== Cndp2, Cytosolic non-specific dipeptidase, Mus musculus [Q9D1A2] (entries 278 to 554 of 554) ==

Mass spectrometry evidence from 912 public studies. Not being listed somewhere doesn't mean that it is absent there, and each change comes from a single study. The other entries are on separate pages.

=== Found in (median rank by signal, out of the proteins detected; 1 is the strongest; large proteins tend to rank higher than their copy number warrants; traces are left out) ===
  hepatocytes  rank 1100 of 5300 (4 studies, 630 to 1700)
  nucleus accumbens  rank 600 of 1700 (4 studies, 520 to 770)
  NCU10K cells  rank 890 of 3600 (1 study)
  cornea  rank 500 of 1100 (1 study)
  Purkinje cells  rank 770 of 2600 (1 study)
  spinal cord neural stem cells  rank 1100 of 5400 (1 study)
  muscle stem cells  rank 1100 of 5900 (2 studies, 950 to 1300)
  oocytes and preimplantation embryos  rank 770 of 2600 (1 study)
  muscle-tendon junction  rank 880 of 3400 (1 study)
  back skin  rank 910 of 3600 (1 study)
  cultured hippocampal neurons  rank 1000 of 4400 (1 study)
  hippocampal neurons  rank 1300 of 7300 (2 studies, 560 to 2100)
  motor cortex  rank 700 of 2100 (1 study)
  amniotic fluid  rank 360 of 530 (1 study)
  mesangial cells  rank 920 of 3500 (1 study)
  heart  rank 950 of 3700 (33 studies, middle half 790 to 1300)
  Hoxb8-FL cells  rank 810 of 2600 (1 study)
  MPC3 cells  rank 810 of 2500 (1 study)
  pancreatic cancer organoids  rank 1200 of 5100 (1 study)
  forepaw  rank 950 of 3500 (1 study)
  pancreatic epithelial cells  rank 1200 of 5400 (1 study)
  mammary tumor cells  rank 890 of 2800 (2 studies, 790 to 990)
  intestinal smooth muscle  rank 530 of 960 (1 study)
  reticulocytes  rank 760 of 2000 (1 study)
  TtT/GF cells  rank 760 of 2000 (1 study)
  cecal contents (microbial community with Mus musculus)  rank 730 of 1800 (1 study)
  fetal liver HSPCs  rank 1100 of 3800 (1 study)
  C2C12 myoblasts  rank 720 of 1700 (1 study)
  NIH-3T3 cells  rank 1200 of 4900 (7 studies, 710 to 1900)
  middle cerebral artery  rank 580 of 1100 (1 study)
  heart left ventricle  rank 880 of 2500 (8 studies, middle half 860 to 1100)
  NSC-34 cells  rank 1400 of 6300 (1 study)
  cortical projection neurons  rank 690 of 1400 (1 study)
  hematopoietic stem cells  rank 720 of 1500 (3 studies, 330 to 810)
  small mesenteric artery  rank 610 of 1100 (1 study)
  B16-F10 cells  rank 1600 of 7400 (1 study)
  cone photoreceptors  rank 620 of 1100 (1 study)
  hippocampal graft (Homo sapiens with Mus musculus)  rank 1600 of 7600 (1 study)
  muscle satellite cells  rank 980 of 2700 (1 study)
  tendon  rank 1000 of 3000 (2 studies, 990 to 1100)
  calvarial osteoblasts  rank 1300 of 4800 (1 study)
  Neuro-2a cells  rank 1600 of 6900 (3 studies, 1500 to 2300)
  rod photoreceptors  rank 620 of 1100 (1 study)
  LM3 cells  rank 1500 of 5800 (1 study)
  blood plasma  rank 630 of 1100 (3 studies, 500 to 720)
  colon enterocytes  rank 740 of 1500 (1 study)
  tail tendon  rank 940 of 2300 (1 study)
  lung endothelial cells  rank 590 of 900 (1 study)
  4-cell embryo  rank 1200 of 3600 (2 studies)
  pancreatic cancer cells  rank 1700 of 7100 (1 study)
  CT26 cells  rank 940 of 2100 (1 study)
  aortic root  rank 1000 of 2400 (1 study)
  tibialis anterior muscle  rank 910 of 1900 (4 studies, 490 to 1100)
  colon absorptive progenitor cells  rank 850 of 1600 (1 study)
  ascites  rank 800 of 1500 (2 studies, 720 to 890)
  circle of Willis  rank 1300 of 4000 (1 study)
  colon secretory progenitor cells  rank 710 of 1100 (1 study)
  fibroblasts  rank 1800 of 6400 (2 studies, 1600 to 1900)
  1-cell embryo  rank 1100 of 2500 (1 study)
  KPK cells  rank 1400 of 3700 (1 study)
  oocytes  rank 1400 of 3600 (4 studies, 1200 to 1800)
  triceps brachii muscle  rank 1000 of 2000 (1 study)
  GT1-7 cells  rank 1400 of 3700 (1 study)
  LSK hematopoietic stem and progenitor cells  rank 930 of 1500 (1 study)
  colon crypt stem cells  rank 950 of 1600 (1 study)
  Y1 cells  rank 1400 of 3400 (1 study)
  full-grown oocytes  rank 1400 of 3200 (2 studies, 1100 to 1700)
  intestinal crypts  rank 1600 of 3800 (2 studies, 1400 to 1800)
  Pfa1 cells  rank 1600 of 4100 (1 study)
  late 2-cell embryo  rank 2000 of 5200 (2 studies, 1300 to 2600)
  colon epithelium (Mus musculus with Citrobacter rodentium)  rank 2100 of 6300 (1 study)
  primary myoblasts  rank 1900 of 5000 (2 studies)
  C2C12 myotubes  rank 1700 of 3700 (4 studies, 720 to 2600)
  MH22a cells  rank 2200 of 6300 (1 study)
  2-cell embryo  rank 1300 of 2200 (1 study)
  gastric epithelial cells  rank 1900 of 4400 (1 study)
  Pfa1 embryonic fibroblasts  rank 1300 of 1900 (1 study)
  MII oocytes  rank 2100 of 5200 (2 studies, 1400 to 2900)
  superior mesenteric artery  rank 1500 of 2400 (1 study)
  RIL-175 cells  rank 1300 of 1900 (1 study)
  late 1-cell embryo  rank 2200 of 5200 (2 studies, 1400 to 3000)
  MIN6 cells  rank 2800 of 8300 (1 study)
  KP-1 cells  rank 2500 of 3600 (1 study)
  spermatocytes  rank 3700 of 7000 (1 study)

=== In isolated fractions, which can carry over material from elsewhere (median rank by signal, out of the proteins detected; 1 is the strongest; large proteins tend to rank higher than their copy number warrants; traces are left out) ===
  spleen macrophages, culture medium  rank 19 of 280 (1 study)
  bone marrow-derived macrophages, culture medium  rank 48 of 1200 (1 study)
  small intestine, extracellular vesicles  rank 46 of 900 (1 study)
  gonadal white adipocytes, culture medium  rank 130 of 6900 (1 study)
  bone marrow, cytoplasm  rank 170 of 7300 (1 study)
  mesothelial cells, cytosol  rank 160 of 4200 (1 study)
  bone marrow-derived macrophages, extracellular vesicles  rank 91 of 830 (1 study)
  MH-S cells, extracellular vesicles  rank 220 of 4300 (1 study)
  feces, extracellular proteins (Mus musculus with microbial community)  rank 64 of 370 (1 study)
  Renca cells, extracellular vesicles  rank 110 of 840 (1 study)
  bone marrow neutrophils, neutrophil extracellular traps  rank 290 of 4600 (1 study)
  hepatocytes, culture medium  rank 160 of 1400 (1 study)
  astrocytes, culture medium  rank 250 of 3400 (1 study)
  embryonic fibroblasts, cytoplasm  rank 200 of 2000 (1 study)
  brain microvessels, microvascular fragments  rank 450 of 9100 (1 study)
  liver, post-nuclear supernatant  rank 300 of 3800 (1 study)
  small intestinal epithelial cells, cytosol  rank 360 of 4900 (1 study)
  brain endothelial cells, extracellular vesicles  rank 360 of 4900 (1 study)
  cytotoxic T cells, extracellular vesicles  rank 200 of 1500 (1 study)
  lung, soluble fraction  rank 230 of 1900 (1 study)
  primary hepatocytes, culture medium  rank 290 of 2900 (1 study)
  induced regulatory T cells, cell surface  rank 270 of 2400 (1 study)
  cytotoxic T cells, culture medium  rank 180 of 1000 (1 study)
  reprogrammed hepatocytes, culture medium  rank 240 of 1700 (1 study)
  T-cell blasts, T-cell immunological synaptosomes  rank 340 of 3300 (1 study)
  liver, cytoplasm  rank 490 of 6600 (1 study)
  cortical neuron neurites, neurites  rank 420 of 4500 (1 study)
  hippocampus, cytosol  rank 560 of 7800 (1 study)
  hepatic stellate cells, cytosol  rank 360 of 3100 (1 study)
  bone marrow neutrophils, neutrophil extracellular traps (Mus musculus with SFTS virus)  rank 420 of 4200 (1 study)
  RAW264.7 cells, culture medium  rank 180 of 680 (1 study)
  cerebral cortex, synaptoneurosomes  rank 660 of 8600 (1 study)
  lung, insoluble fraction  rank 330 of 2000 (1 study)
  fibroblasts, culture medium  rank 330 of 1900 (2 studies, 200 to 460)
  gastrocnemius muscle, soluble fraction  rank 500 of 4300 (1 study)
  brain, synaptic vesicles  rank 440 of 3100 (1 study)
  cerebral cortex, cytosol  rank 710 of 8200 (1 study)
  cortical cultures, culture medium  rank 390 of 2500 (1 study)
  retina outer nuclear layer, outer nuclear layer  rank 450 of 3200 (1 study)
  brain, synaptoneurosomes  rank 520 of 4300 (1 study)
  C2C12 cells, cytoplasm  rank 680 of 6900 (1 study)
  lung, extracellular vesicles  rank 420 of 2600 (1 study)
  cortical cultures, culture medium (Mus musculus with Human alphaherpesvirus 1)  rank 420 of 2600 (1 study)
  bone marrow c-Kit+ cells, culture medium  rank 270 of 1000 (1 study)
  primary myoblasts, cytoplasm  rank 520 of 3800 (1 study)
  dermal microvascular endothelial cells, extracellular vesicles  rank 490 of 3300 (1 study)
  retina photoreceptor segments, photoreceptor segments  rank 490 of 3000 (1 study)
  brain endothelial cells, culture medium  rank 420 of 2000 (1 study)
  bone marrow, membranes  rank 870 of 8500 (1 study)
  cortical neuron soma, soma  rank 750 of 5800 (1 study)
  tail tendon, soluble fraction  rank 510 of 2600 (1 study)
  skeletal muscle, soluble fraction  rank 560 of 3100 (1 study)
  embryonic stem cells, cytosol  rank 580 of 3300 (1 study)
  hippocampus, soluble fraction  rank 410 of 1500 (1 study)
  striatum, synaptosomes  rank 980 of 7800 (1 study)
  embryonic stem cells, nucleus  rank 730 of 4200 (1 study)
  heart, membranes  rank 810 of 4900 (1 study)
  iKras PDAC cells, OOPS organic phase  rank 630 of 2800 (1 study)
  8661 pancreatic cancer cells, culture medium  rank 640 of 2600 (1 study)
  synaptosomes  rank 680 of 3000 (1 study)
  brain, mitochondria  rank 700 of 3100 (1 study)
  cortical neurons, membranes  rank 570 of 1900 (1 study)
  cerebral cortex, synaptosomes  rank 1200 of 8100 (1 study)
  hippocampus, P2 membrane fraction  rank 720 of 2900 (1 study)
  stem cells, chromatin  rank 880 of 4300 (1 study)
  T-cell blasts, exosomes  rank 780 of 3100 (1 study)
  hippocampus, FACS-sorted mossy fiber synaptosomes  rank 700 of 2400 (1 study)
  9091 pancreatic cancer cells, culture medium  rank 740 of 2700 (1 study)
  retina, membranes  rank 920 of 4200 (1 study)
  E0771 LM2 cells, plasma membrane  rank 860 of 3300 (1 study)
  kidney, nuclear extract  rank 1300 of 7200 (1 study)
  liver, membranes  rank 900 of 3500 (1 study)
  inferior colliculus, synaptosome-enriched P2 fraction  rank 1100 of 4700 (1 study)
  mesothelial cells, membranes  rank 1200 of 6000 (1 study)
  embryonic stem cells, chromatin  rank 1400 of 7900 (1 study)
  heart left ventricle, soluble fraction  rank 1000 of 3800 (1 study)
  brain, membranes  rank 1100 of 4300 (2 studies, 1100 to 1200)
  pancreas, soluble fraction  rank 1100 of 4000 (1 study)
  embryonic fibroblasts, membranes  rank 1100 of 3700 (1 study)
  lung, nuclear extract  rank 1600 of 7400 (1 study)
  hippocampus, synaptosomes  rank 1300 of 5000 (3 studies, 630 to 1400)

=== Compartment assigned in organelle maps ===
  cytosol  kidney, liver, E14TG2a cells
  plasma membrane (UniProt gives cytoplasm)  cortical neurons, primary neurons

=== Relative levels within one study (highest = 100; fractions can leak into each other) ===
  blastocyst 100, morula 24
  kidney 100, liver 26, brain 25
  intestinal villus 100, intestinal smooth muscle 19, intestinal crypt (Paneth cell-enriched) 4
  lung 100, spleen 35, thymus 26, kidney 16
  blastocyst 100, morula 58, 8-cell embryo 36, 4-cell embryo 22, down to late 1-cell embryo 18
  cultured microglia 100, microglia 38, BV-2 cells 33
  kidney 100, liver 34, brain 31
  kidney 100, subcutaneous white adipose tissue 62, spleen 53, gonadal adipose tissue 51, down to stomach 22
  sciatic nerve 100, paw skin 65, dorsal spinal cord 64, dorsal root ganglion 46
  fractions of neural stem cells: cytosol 100, whole 42, nucleus 6
  fractions of 4T1 cells: large extracellular vesicles 100, 2800 g pellet 90, blebbisomes 58, small extracellular vesicles 45, down to motile vesicles 27

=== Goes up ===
  3T3-L1 adipocytes differentiated in culture; Lactobacillus reuteri lysate vs untreated, day 8 of differentiation: 1.6-fold (n=4)
  mouse oocytes and preimplantation embryos; 8-cell embryo vs 4-cell embryo: 1.6-fold (n=3)
  secreted proteins in concentrated culture supernatant of mouse 9091 pancreatic cancer cells; trametinib plus nintedanib (3 days) vs untreated: 2.6-fold (n=3)
  secreted proteins in concentrated culture supernatant of mouse 9091 pancreatic cancer cells; trametinib plus nintedanib (7 days) vs untreated: 2.4-fold (n=3)
  adipocyte-derived extracellular vesicles from epididymal white adipose tissue of male C57BL/6J mice, isolated by ultracentrifugation; obese vs lean mice, ultracentrifugation-isolated AdEVs: 2.1-fold (n=4)
  aorta arch of adult male Ldlr-/- mice; high-fat diet vs normal chow diet: 2.1-fold (n=5)
  aorta of Ldlr-deficient mice; high-fat diet vs regular chow diet, 3 months: 2.4-fold (n=4)
  aorta of Ldlr-deficient mice; high-fat diet vs regular chow diet, 6 months: 3.6-fold (n=4)
  blastocysts from C57BL/6J female x PWK/PhJ male mice, cultured in vitro from 8-cell embryos vs full-grown oocytes of C57BL/6J female mice; blastocyst vs full-grown oocyte: 19-fold (n=2)
  blood plasma of C57BL/6 (Black) mice; 5 days after Trypanosoma brucei brucei infection vs before infection, in control Black mice: 3.5-fold (n=4)
  blood plasma of C57BL/6 (Black) mice; 12 days after Trypanosoma brucei brucei infection vs before infection, in control Black mice: 2.2-fold (n=3)
  blood plasma of haptoglobin-knockout mice; 12 days after Trypanosoma brucei brucei infection vs before infection, in haptoglobin-knockout mice: 1.8-fold (n=3)
  cytoplasmic fraction of bone marrow cells from INR leukemic mice co-cultured with bone marrow endothelial cells; Compound 27 Elovl1 inhibitor (5 days) vs vehicle: 1.9-fold (n=3)
  cecum of adult female C57BL/6J mice; germ-free vs conventional microbiota: 1.8-fold (n=7)
  corpus callosum of mice; lysolecithin lesion at 14 dpi vs no injection: 1.5-fold (n=5)
  chromatin purified by SPACE from 46C mouse embryonic stem cells; 2i + LIF medium vs serum + LIF medium: 2.4-fold (n=2)
  epididymal visceral white adipose tissue of mice; 8 weeks high-fat diet vs 8 weeks regular chow: 3.9-fold (n=5)
  epididymal visceral white adipose tissue of mice; 4 weeks high-fat diet then 4 weeks chow vs 8 weeks regular chow: 3.5-fold (n=5)
  heart tissue of mice; heterozygous Chchd10 mutant knock-in vs wild type: 1.5-fold (n=4)
  left ventricular cardiac tissue of six-month-old mice; desmin knock-out vs wild type: 1.5-fold (n=5)
  mouse HL-1 cardiomyocyte cells; hypoxia (10% O2) 48 h vs normoxia: 1.5-fold (n=3)
  neutrophils differentiated from mouse Hoxb8 cells for 4 days vs mouse Hoxb8 cell-derived progenitors, before differentiation; day 4 neutrophils vs day 0 progenitors, control cells: 2-fold (n=3)
  mouse small intestinal organoids grown in culture; hymeglusin vs untreated control: 1.6-fold (n=3)
  mini-gut organoids grown from mouse Lgr5+ intestinal stem cells in Matrigel; differentiated enterocyte-like state (Wnt inhibition with IWP-2) vs crypt-like state (Wnt stimulation with CHIR99021): 4.3-fold (n=3)
  mini-gut organoids grown in Matrigel from mouse Lgr5+ intestinal stem cells; differentiated (Wnt inhibition, IWP-2) vs crypt-like (Wnt stimulation, CHIR99021): 4.3-fold (n=3)
  small intestinal organoids from VillinCreER T2 Cdk8 flox/flox Cdk19 knockout mice; 4-OHT-induced Cdk8 deletion (Cdk8/19 knockout) vs ethanol vehicle: 2.3-fold (n=3)
  Slc33a1 knockout KPK mouse lung cancer cells; Slc33a1 knockout with empty vector vs Slc33a1 cDNA add-back: 1.4-fold (n=3)
  whole lenses of postnatal day 30 C57BL/6J mice vs whole lenses of postnatal day 1 C57BL/6J mice; postnatal day 30 vs postnatal day 1, wild type: 1.4-fold (n=3)
  leukemia stem cell-enriched GFP+Kit+ bone marrow cells from mice transplanted with LSK cells transduced with an oncogene; AML1-ETO-driven vs MLL-AF9-driven leukemia: 2-fold (n=4)
  liver of Ldlr-deficient mice; high-fat diet vs regular chow diet, 3 months: 1.6-fold (n=6)
  mouse macrophages in culture; Neisseria OMVs (50 µg/mL, 24 h) vs PBS: 1.7-fold (n=3)
  oocyte-like cells (mini-oocytes) induced in culture from mouse embryonic stem cells vs fully grown oocytes collected from ovaries of mice; 4F mini-oocytes (day 21) vs in vivo fully grown oocytes: 2.5-fold (n=3)
  oocyte-like cells (mini-oocytes) induced in culture from mouse embryonic stem cells vs fully grown oocytes collected from ovaries of mice; 8F mini-oocytes (day 21) vs in vivo fully grown oocytes: 4.9-fold (n=3)
  mouse oocytes and pre-implantation embryos, zona pellucida removed; morula vs 8-cell embryo: quantified only in Morula (n=2)
  mouse oocytes and preimplantation embryos; morula vs 8-cell embryo: 1.6-fold (n=3)
  primary hepatocytes isolated from liver of adult male C57BL/6NTac mice and 2D-cultured vs liver of adult male C57BL/6NTac mice; 24 h 2D culture of primary hepatocytes vs whole liver: 1.7-fold (n=8)
  serum-free culture medium (secretome) of mouse RAW264.7 macrophages; repeated LPS stimulation (LPS-tolerant) vs single LPS stimulation: 2.4-fold (n=4)
  phagosomes isolated from RAW264.7 mouse macrophages; IFN-γ activation vs resting: 1.9-fold (n=3)
  right ventricle of mice; Pkp2 conditional knockout vs control: 1.6-fold (n=5)
  back skin of adult mice; imiquimod with vehicle gel vs vehicle gel only: 1.8-fold (n=6)
  sorted male germ cells from mouse testis; early pachytene vs zygotene spermatocytes: 2-fold (n=3)
  spleen of C57BL/6J mice; 4 weeks vs 1 week of age: 1.6-fold (n=10)
  tears of adult female mice; Pax6+/- mutant vs Pax6+/+ control, basal tears: 2.7-fold (n=5)
  testis of 11-month-old male mice; human aromatase overexpression (AROM+) vs wild type: 2.3-fold (n=3)

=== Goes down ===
  conditioned medium of lethally irradiated mouse 3T3-J2 fibroblast feeder cells; low-quality vs standard-quality feeder layer, medium at 6 h: 3-fold (n=3)
  conditioned medium of lethally irradiated mouse 3T3-J2 fibroblast feeder cells; low-quality vs standard-quality feeder layer, medium at 16 h: 2.9-fold (n=3)
  bronchoalveolar lavage fluid of mice; LPS (48 h) vs unchallenged, mannose receptor knockout mice: 2.6-fold
  C2C12 mouse myoblast cells; Zbed6 knockout vs wild type: 1.6-fold
  primary CD4+ T cells from mice transduced with an empty vector; CD3/CD28 activation for 24 h vs non-stimulated, empty vector: 1.6-fold (n=4)
  primary CD4+ T cells from mice transduced with an empty vector; CD3/CD28 activation for 48 h vs non-stimulated, empty vector: 1.9-fold (n=4)
  cochleae of male BALB/c mice vs cochleae of adult male BALB/c mice; neonatal vs normal-hearing adult: 2.1-fold (n=3)
  decellularized extracellular matrix of colon from mice; DSS colitis day 80 vs healthy: 2.4-fold (n=5)
  EpCAM+ colonic epithelial cells sorted from distal colon of C57BL/6 mice; wild-type C. rodentium-attached cells (6 dpi) vs uninfected: 4.4-fold (n=3)
  EpCAM+ colonic epithelial cells sorted from distal colon of C57BL/6 mice; CRM12 C. rodentium-attached cells (6 dpi) vs uninfected: 4.1-fold (n=3)
  mouse embryonic fibroblasts and early iPSC colonies during reprogramming with Yamanaka factors; CYLD-deficient vs wild-type, day 3 of reprogramming: 2.1-fold (n=3)
  mouse embryonic fibroblasts and early iPSC colonies during reprogramming with Yamanaka factors; CYLD-deficient vs wild-type, day 4 of reprogramming: 2.1-fold (n=3)
  mouse embryonic stem cells (E14TG2a) differentiated towards epiblast-like cells; 72 h of epiblast-like cell induction vs untreated: 1.9-fold (n=4)
  mouse E14Tg2a embryonic stem cells; serum/LIF steady state vs 2iL ground state: 1.9-fold (n=3)
  mouse E14Tg2a embryonic stem cells; CHIR99021 only (PD0325901 withdrawn) for 3 days vs 2iL: 1.6-fold (n=3)
  female 1.8 XX mouse embryonic stem cells; XO vs XX wild type: 2.5-fold (n=6)
  female 1.8 XX mouse embryonic stem cells; Klhl13 and Dusp9 heterozygous deletion vs XX wild type: 1.7-fold (n=6)
  inguinal white adipose tissue of adult male C57BL/6J mice; high-fat diet-induced obesity vs chow-fed control: 1.7-fold (n=5)
  intestinal epithelial cells isolated from the colon of mice; wild-type Citrobacter rodentium infection vs uninfected: 2-fold (n=2)
  kidney of adult mice; unilateral ureteral obstruction vs sham operation: 1.8-fold (n=5)
  liver of mice; long-acting glucagon analogue vs vehicle, chow diet: 1.7-fold (n=4)
  purified monocytic myeloid-derived suppressor cells differentiated ex vivo from bone marrow of C57BL/6 mice vs ex vivo differentiated bone marrow-derived myeloid cells of C57BL/6 mice cultured in B16F0-MCSF conditioned medium; monocytic MDSC vs TAM: 2-fold (n=3)
  mouse NIH-3T3 fibroblasts; valinomycin with oleic acid vs valinomycin alone: 3.5-fold (n=3)
  murine T cells; hypoxia vs normoxia, wild type: 1.6-fold (n=4)
  in vitro differentiated Th17 T cells from mouse; Stat3 S727 mutant vs wild type: 1.6-fold (n=4)

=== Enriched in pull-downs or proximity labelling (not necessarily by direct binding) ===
  BioID streptavidin pull-downs from cultured mouse cortical neurons; CNTNAP2 BioID pull-down vs luciferase BioID control: 3-fold (n=3)
  benzonase-treated chromatin immunoprecipitates from formaldehyde-crosslinked liver of C57BL/6N mice; BMAL1 pull-down vs IgG control, with benzonase: 2.1-fold (n=4)

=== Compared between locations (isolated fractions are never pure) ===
  extracellular vesicles from mouse 4T1 breast cancer cells; MoVes vs large EVs: 4.2-fold lower (n=3)
  Mus musculus; brain capillary fraction vs whole brain lysate: 3.5-fold lower (n=4)
  Mus musculus synaptic membranes; cerebellum vs hippocampus, males: 1.8-fold higher (n=4)
  Mus musculus; GFP-positive interneurons vs GFP-negative cells, both from sham mice: 2-fold lower (n=6)
  Mus musculus; GFP-positive interneurons vs GFP-negative cells, both sham: 2.6-fold lower (n=6)
  fractions of E14 mouse embryonic stem cells; nuclear extract vs cytosolic fraction: 8-fold lower (n=2)
  Mus musculus; heart vs skeletal muscle: 1.5-fold lower (n=4)
  laser-capture microdissected regions of mouse small intestine; crypt region (Paneth cell-enriched) vs villi: 23-fold lower (n=3)
  Mus musculus; villi vs crypts, both pair-fed: 4.5-fold higher (n=7)
  Mus musculus ribosomes; kidney vs liver: quantified only in Kidney (n=4)
  Mus musculus; kidney vs brain: 3.9-fold higher (n=2)
  Mus musculus; kidney vs brain: 3.1-fold higher (n=2)
  Mus musculus nuclear extract; kidney vs liver, ZT4: 3.2-fold higher (n=3)
  Mus musculus nuclear extract; kidney vs liver, ZT7: 6-fold higher (n=3)
  Mus musculus nuclear extract; kidney vs liver, ZT10: 1.8-fold higher (n=3)
  Mus musculus; Lgr5-high cells vs Lgr5-low cells: 4-fold lower (n=12)
  Mus musculus; liver vs kidney: 1.4-fold lower (n=4)
  Mus musculus; lung vs kidney: 5.1-fold higher (n=3)
  Mus musculus nuclear extract; lung vs liver, ZT7: 5.1-fold higher (n=3)
  mouse neural stem cells; nucleus vs whole cell input: 6.8-fold lower (n=4)
  mouse neural stem cells; nucleus vs cytosol: 16-fold lower (n=4)
  Mus musculus T-cell blasts; exosomes vs parental cell lysate: 2.4-fold lower (n=3)
  Mus musculus T-cell blasts; TIS vs parental cell lysate: 1.8-fold lower (n=3)
  Mus musculus; thymus vs spleen: 1.5-fold lower (n=3)

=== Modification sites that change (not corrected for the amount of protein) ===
  S370 phosphorylation (Q9D1A2): mouse Ba/F3 pro-B cells expressing JAK2; JAK2 V617F vs wild-type JAK2, both untreated: quantified only in V617F untreated (n=4)
  S370 phosphorylation (Q9D1A2): mouse Ba/F3 pro-B cells expressing JAK2 V617F; MEK inhibitor vs DMSO: quantified only in DMSO (n=4)
  Y190 phosphotyrosine (Q9D1A2): mouse NMuMG mammary epithelial cells stably expressing the indicated construct; Fgfr2 lacking exon 18 vs full-length Fgfr2: 2.5-fold higher (n=3)
  Y360 phosphorylation (Q9D1A2): mouse 3T3-L1 adipocytes differentiated in culture; dexamethasone vs untreated, both insulin-stimulated: 2-fold lower (n=4)